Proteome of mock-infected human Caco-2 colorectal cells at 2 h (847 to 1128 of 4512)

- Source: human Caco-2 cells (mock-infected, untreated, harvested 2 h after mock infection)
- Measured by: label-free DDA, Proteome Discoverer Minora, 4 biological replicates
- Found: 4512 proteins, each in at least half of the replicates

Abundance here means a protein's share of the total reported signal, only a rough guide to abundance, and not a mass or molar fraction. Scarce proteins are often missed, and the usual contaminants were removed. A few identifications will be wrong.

847. SRSF9 | 0.022%
848. UBFD1 | 0.022%
849. PSMB7 | 0.021%
850. SF3A3 | 0.021%
851. CAST | 0.021%
852. NIFK | 0.021%
853. RRM1 | 0.021%
854. ECI1 | 0.021%
855. HIBCH | 0.021%
856. ATP5PB | 0.021%
857. CNP | 0.021%
858. RHEB | 0.021%
859. CAPN2 | 0.021%
860. APMAP | 0.021%
861. CAPRIN1 | 0.021%
862. UBE2K | 0.021%
863. ECPAS | 0.021%
864. HACD3 | 0.021%
865. SART3 | 0.021%
866. ADAR | 0.021%
867. CLTA | 0.021%
868. NANS | 0.021%
869. ALDH5A1 | 0.021%
870. TIMM44 | 0.021%
871. MYO1B | 0.021%
872. PRRC2C | 0.021%
873. CSNK2B | 0.021%
874. TGM2 | 0.021%
875. EBNA1BP2 | 0.021%
876. GNL3 | 0.021%
877. XRN2 | 0.021%
878. CTSA | 0.021%
879. QNG1 | 0.021%
880. YARS2 | 0.021%
881. SRP14 | 0.021%
882. GPD2 | 0.021%
883. PSMB3 | 0.021%
884. PMPCB | 0.021%
885. EMD | 0.021%
886. DNAJC9 | 0.021%
887. ATP1B3 | 0.021%
888. LUC7L2 | 0.02%
889. PTGR1 | 0.02%
890. PSMB4 | 0.02%
891. PSMD8 | 0.02%
892. PRMT5 | 0.02%
893. MPST | 0.02%
894. IPO4 | 0.02%
895. CNDP2 | 0.02%
896. OGDH | 0.02%
897. LAMC1 | 0.02%
898. GNPDA1 | 0.02%
899. CEBPZ | 0.02%
900. CDC5L | 0.02%
901. EPCAM | 0.02%
902. G3BP2 | 0.02%
903. AP1B1 | 0.02%
904. DBN1 | 0.02%
905. EIF3F | 0.02%
906. SEPTIN7 | 0.02%
907. ATP1B1 | 0.02%
908. INPPL1 | 0.02%
909. PNP | 0.02%
910. RCN1 | 0.02%
911. COPE | 0.02%
912. CAPZA2 | 0.02%
913. STK38 | 0.02%
914. CAPNS1 | 0.02%
915. UCHL1 | 0.02%
916. TBL2 | 0.02%
917. ERH | 0.019%
918. RPL26 | 0.019%
919. SLC1A5 | 0.019%
920. PCMT1 | 0.019%
921. RAB5C | 0.019%
922. AGL | 0.019%
923. PPP6R3 | 0.019%
924. HP1BP3 | 0.019%
925. TPM4 | 0.019%
926. CHCHD3 | 0.019%
927. FAF2 | 0.019%
928. MYL12B | 0.019%
929. APLP2 | 0.019%
930. USP7 | 0.019%
931. PSAT1 | 0.019%
932. TSN | 0.019%
933. EIF3G | 0.019%
934. PSMD7 | 0.019%
935. RBBP4 | 0.019%
936. CBX1 | 0.019%
937. ASS1 | 0.019%
938. SEC24C | 0.019%
939. IDE | 0.019%
940. DNAJC7 | 0.019%
941. UBR4 | 0.019%
942. RBM25 | 0.019%
943. SAMM50 | 0.019%
944. SRP72 | 0.019%
945. ASNS | 0.019%
946. DNM2 | 0.019%
947. ADD1 | 0.019%
948. DEK | 0.019%
949. SURF4 | 0.019%
950. ACAD9 | 0.019%
951. MRPS27 | 0.019%
952. DNAJB1 | 0.018%
953. UBAP2L | 0.018%
954. CNN3 | 0.018%
955. TMEM97 | 0.018%
956. CHERP | 0.018%
957. FDXR | 0.018%
958. AP1G1 | 0.018%
959. PMPCA | 0.018%
960. AP2B1 | 0.018%
961. MRTO4 | 0.018%
962. CNOT1 | 0.018%
963. EIF1AX | 0.018%
964. JPT2 | 0.018%
965. FTSJ3 | 0.018%
966. PTCD3 | 0.018%
967. CYC1 | 0.018%
968. HMGA1 | 0.018%
969. SCRN1 | 0.018%
970. NUP205 | 0.018%
971. SRP68 | 0.018%
972. NIPSNAP1 | 0.018%
973. PSMB2 | 0.018%
974. DCXR | 0.018%
975. MRPL11 | 0.018%
976. RPS29 | 0.018%
977. UQCRFS1 | 0.018%
978. TSR1 | 0.018%
979. GNA13 | 0.018%
980. EDC4 | 0.018%
981. SF1 | 0.018%
982. GAPVD1 | 0.018%
983. MT-CO2 | 0.018%
984. SEC63 | 0.018%
985. ZC3H15 | 0.017%
986. ITGB1 | 0.017%
987. PSMD14 | 0.017%
988. TES | 0.017%
989. SEC16A | 0.017%
990. DCTN1 | 0.017%
991. HEATR1 | 0.017%
992. PKP3 | 0.017%
993. CHMP4B | 0.017%
994. STMN1 | 0.017%
995. TMX1 | 0.017%
996. DBNL | 0.017%
997. PPIF | 0.017%
998. PPP2R1B | 0.017%
999. TMOD3 | 0.017%
1000. DDX47 | 0.017%
1001. CPNE3 | 0.017%
1002. DNAJA2 | 0.017%
1003. UQCRB | 0.017%
1004. TM9SF4 | 0.017%
1005. NDUFS2 | 0.017%
1006. EIF2AK2 | 0.017%
1007. PYGB | 0.017%
1008. GORASP2 | 0.017%
1009. VPS26A | 0.017%
1010. MTHFD2 | 0.017%
1011. MESD | 0.017%
1012. ADSL | 0.017%
1013. CASK | 0.017%
1014. ADSS2 | 0.017%
1015. CD2AP | 0.017%
1016. GNAS | 0.017%
1017. PRPF40A | 0.017%
1018. ROCK2 | 0.017%
1019. IQGAP2 | 0.017%
1020. ZNF638 | 0.017%
1021. TWF1 | 0.017%
1022. RBM12 | 0.017%
1023. TRA2B | 0.017%
1024. HPRT1 | 0.017%
1025. OTUB1 | 0.017%
1026. SNW1 | 0.017%
1027. CRK | 0.016%
1028. SNX6 | 0.016%
1029. FXR1 | 0.016%
1030. RFC4 | 0.016%
1031. PTBP3 | 0.016%
1032. RAB3GAP2 | 0.016%
1033. NEU1 | 0.016%
1034. CD9 | 0.016%
1035. GRHPR | 0.016%
1036. CTNNBL1 | 0.016%
1037. EHD4 | 0.016%
1038. PABPC4 | 0.016%
1039. DHCR24 | 0.016%
1040. AKR1A1 | 0.016%
1041. POFUT1 | 0.016%
1042. PNN | 0.016%
1043. ERCC2 | 0.016%
1044. MAVS | 0.016%
1045. TARDBP | 0.016%
1046. MYH14 | 0.016%
1047. BOP1 | 0.016%
1048. H1-10 | 0.016%
1049. ATP5MG | 0.016%
1050. JPT1 | 0.016%
1051. SUPT6H | 0.016%
1052. AP3B1 | 0.016%
1053. CALU | 0.016%
1054. CSTF1 | 0.016%
1055. RPS6KA3 | 0.016%
1056. NUDT5 | 0.016%
1057. COPS4 | 0.016%
1058. HADH | 0.016%
1059. HDHD5 | 0.016%
1060. FN1 | 0.016%
1061. KTN1 | 0.016%
1062. SNX3 | 0.016%
1063. KPNA3 | 0.016%
1064. TXNDC17 | 0.015%
1065. U2SURP | 0.015%
1066. OSBP | 0.015%
1067. CCDC6 | 0.015%
1068. ASL | 0.015%
1069. RBM8A | 0.015%
1070. SRSF5 | 0.015%
1071. IDH3B | 0.015%
1072. SAR1A | 0.015%
1073. NMT1 | 0.015%
1074. DDAH1 | 0.015%
1075. PGM1 | 0.015%
1076. LBR | 0.015%
1077. MISP | 0.015%
1078. PPAT | 0.015%
1079. CYFIP1 | 0.015%
1080. STXBP2 | 0.015%
1081. ELOB | 0.015%
1082. FAM136A | 0.015%
1083. DFFA | 0.015%
1084. MOB1B | 0.015%
1085. XPO7 | 0.015%
1086. PLXNB2 | 0.015%
1087. CLNS1A | 0.015%
1088. RPA2 | 0.015%
1089. PSAP | 0.015%
1090. COX6B1 | 0.015%
1091. PFDN2 | 0.015%
1092. RAB2A | 0.015%
1093. LPP | 0.015%
1094. DAP3 | 0.015%
1095. DAB2 | 0.015%
1096. PDAP1 | 0.015%
1097. HK2 | 0.015%
1098. SORD | 0.015%
1099. HELLS | 0.015%
1100. TMEM33 | 0.015%
1101. DNAJB11 | 0.015%
1102. DIS3 | 0.015%
1103. PLPBP | 0.015%
1104. SON | 0.015%
1105. EIF4E | 0.015%
1106. GALM | 0.015%
1107. PELP1 | 0.015%
1108. PSME4 | 0.015%
1109. NDUFA9 | 0.015%
1110. BSG | 0.015%
1111. AP1M1 | 0.014%
1112. UBE2M | 0.014%
1113. NUTF2 | 0.014%
1114. MCTS1 | 0.014%
1115. NCAPG | 0.014%
1116. RAB10 | 0.014%
1117. PGM3 | 0.014%
1118. CSNK1A1 | 0.014%
1119. WARS1 | 0.014%
1120. SAFB | 0.014%
1121. PDE12 | 0.014%
1122. MRPS23 | 0.014%
1123. LAMA5 | 0.014%
1124. RAB6A | 0.014%
1125. PDCD6 | 0.014%
1126. SFN | 0.014%
1127. RECQL | 0.014%
1128. MRPS22 | 0.014%